Saccharomyces cerevisiae Large ribosomal subunit protein eL6B (RPL6B)

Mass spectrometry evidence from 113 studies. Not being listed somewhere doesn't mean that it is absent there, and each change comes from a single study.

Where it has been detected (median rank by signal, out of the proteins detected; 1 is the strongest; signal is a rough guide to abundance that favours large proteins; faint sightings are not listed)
  cultured cells	#130 of 2800 (93 studies, middle half 79 to 260)
  meiotic cells	#200 of 2600 (1 study)
  colonies	#340 of 2500 (1 study)
  yeast bread (Triticum aestivum with Saccharomyces cerevisiae)	#670 of 1400 (1 study)

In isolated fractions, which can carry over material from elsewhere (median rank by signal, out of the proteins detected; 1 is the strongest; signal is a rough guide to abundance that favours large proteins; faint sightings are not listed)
  cultured cells, 78,000 g pellet	#33 of 2800 (1 study)
  cultured cells, insoluble fraction	#38 of 3000 (2 studies, 25 to 52)
  cultured cells, 24,000 g pellet	#43 of 3400 (1 study)
  cultured cells, 12,000 g pellet	#46 of 3600 (1 study)
  cultured cells, 6,000 g pellet	#59 of 4000 (1 study)
  cultured cells, 1,000 g pellet	#74 of 3900 (1 study)
  cultured cells, 3,000 g pellet	#77 of 3900 (1 study)
  cultured cells, ribosomes	#55 of 1900 (1 study)
  cultured cells, cytosol	#69 of 2600 (1 study)
  cultured cells, soluble fraction	#67 of 2200 (4 studies, 34 to 300)
  cultured cells, pellet fraction (high molecular weight complexes)	#49 of 830 (1 study)
  cultured cells, size-exclusion fraction 5 (high molecular weight)	#50 of 610 (1 study)
  cultured cells, size-exclusion fraction 6 (high molecular weight)	#53 of 580 (1 study)
  cultured cells, polysome fraction F4	#75 of 810 (1 study)
  cultured cells, monosome fraction F1	#84 of 1000 (1 study)
  cultured cells, heavy polysome fraction F5	#70 of 680 (1 study)
  cultured cells, polysome fraction F3	#78 of 840 (1 study)
  cultured cells, vacuoles	#130 of 2000 (2 studies, 120 to 140)
  cultured cells, polysome fraction F2 (disomes)	#90 of 920 (1 study)
  cultured cells, crude membranes	#190 of 3500 (1 study)
  cultured cells, nucleus	#200 of 3400 (2 studies, 160 to 240)
  cultured cells, mitochondria	#200 of 3000 (3 studies, 180 to 350)
  cultured cells, carbonate-washed membranes	#380 of 2900 (1 study)
  cultured cells, chromatin	#710 of 4000 (1 study)

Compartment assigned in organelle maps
  ribosome	yeast cells

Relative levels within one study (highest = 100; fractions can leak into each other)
  fractions of cultured cells: crude membranes 100, carbonate-washed membranes 69, whole 50, ER membranes, Rtn1 immunoisolation 21
  fractions of cultured cells: 100 kDa filter retentate 100, 30 kDa filter retentate 8, 50 kDa filter retentate 7
  fractions of cultured cells: 78,000 g pellet 100, 24,000 g pellet 37, cytosol 28, 12,000 g pellet 22, down to 6,000 g pellet 15

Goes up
  24 h vs start of fermentation, in Saccharomyces cerevisiae yeast cells in beer fermentation: 1.6-fold (n=2)
  0.45 mM H2O2 (15 min) vs untreated, monosome fraction, in sucrose gradient fractions of formaldehyde-crosslinked cytoplasmic extracts from Saccharomyces cerevisiae BY4741 cells: 4.2-fold (n=4)
  10 mM 3-AT (15 min) vs untreated, monosome fraction, in sucrose gradient fractions of formaldehyde-crosslinked cytoplasmic extracts from Saccharomyces cerevisiae BY4741 cells: 5.1-fold (n=4)
  2 h recovery vs YPE growth, wild type, in Saccharomyces cerevisiae cells: 1.7-fold (n=3)

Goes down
  tunicamycin (4 h) vs untreated, in wild-type Saccharomyces cerevisiae cells grown in SCD medium: 2-fold (n=4)
  tunicamycin (4 h) vs untreated, in rpn4 deletion cells, in wild-type Saccharomyces cerevisiae cells grown in SCD medium: 1.6-fold (n=4)
  37 °C for 30 min then recovery at 25 °C vs 25 °C, in soluble fraction of Saccharomyces cerevisiae cultures: 2.2-fold (n=3)
  42 °C for 60 min vs 25 °C, Hsf1-depleted Msn2/4-deleted cells, in Saccharomyces cerevisiae cells: 2.6-fold (n=3)
  37 °C for 60 min vs 25 °C, Hsf1-depleted Msn2/4-deleted cells, in Saccharomyces cerevisiae cells: 1.6-fold (n=3)
  Hsf1 depletion with Msn2/Msn4 deletion vs wild type, at 37 °C for 60 min, in Saccharomyces cerevisiae cells: 2-fold (n=3)
  10 h vs 0 h in sporulation medium, in diploid SK1 budding yeast cells: 1.5-fold (n=3)
  8 mM DTT (2 h) vs untreated, in whole-cell homogenate of Saccharomyces cerevisiae (strain SSY122) cells grown in SCD medium: 2.1-fold (n=3)
  ethanol vs glucose as carbon source, wild type, in Saccharomyces cerevisiae cells: 1.9-fold (n=4)

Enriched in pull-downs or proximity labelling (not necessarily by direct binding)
  Nhp2-myc pull-down vs control pull-down, in anti-myc immunoprecipitates from Saccharomyces cerevisiae cells: 4.5-fold (n=3)
  Myc-tagged wild-type Stm1 pull-down vs control pull-down, in anti-Myc pull-downs from Saccharomyces cerevisiae cells: 5.8-fold (n=3)
  Myc-tagged N-terminal deletion Stm1 pull-down vs control pull-down, in anti-Myc pull-downs from Saccharomyces cerevisiae cells: 4.1-fold (n=3)
  Stm1 pull-down vs GFP control pull-down, in anti-c-Myc pull-downs from Saccharomyces cerevisiae cells treated with cycloheximide: quantified only in Stm1 full-length (n=3)
  Stm1 deltaIDR pull-down vs GFP control pull-down, in anti-c-Myc pull-downs from Saccharomyces cerevisiae cells treated with cycloheximide: quantified only in Stm1 deltaIDR (n=3)
  Prp43-TAP pull-down vs untagged control pull-down, in TAP pull-downs from Saccharomyces cerevisiae BY4741 cells grown in YPD: 3.5-fold (n=4)

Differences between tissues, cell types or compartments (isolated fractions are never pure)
  Elo3-isolated ER membranes vs whole cell lysate, in Saccharomyces cerevisiae cells expressing Elo3 bait grown in SCD complete medium: 7.3-fold lower (n=3)
  Rtn1-isolated ER membranes vs whole cell lysate, in Saccharomyces cerevisiae cells expressing Rtn1 bait grown in SCD complete medium: 5.8-fold lower (n=3)